**Small molecules identified in raw kohlrabi (Brassica oleracea)**

Raw kohlrabi, the swollen stem of a cabbage-family plant, was frozen, extracted with ethanol and profiled by reverse-phase liquid chromatography with tandem mass spectrometry in positive ion mode as part of a food metabolomics survey. Names come from matching fragment spectra to reference libraries, which captures only a few of the compounds present.

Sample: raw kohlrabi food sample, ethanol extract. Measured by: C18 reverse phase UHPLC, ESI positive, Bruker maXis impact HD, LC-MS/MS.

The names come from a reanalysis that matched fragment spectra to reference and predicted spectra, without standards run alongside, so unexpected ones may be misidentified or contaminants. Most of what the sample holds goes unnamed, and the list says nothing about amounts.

• Glutamine
• Riboflavin
• Sinapic acid
• Tryptophan
• Tyrosine

Sinapic acid stands out. It is a hydroxycinnamic acid typical of the cabbage family, where it is often stored as sinapoyl esters. The remaining matches are amino acids and the vitamin riboflavin.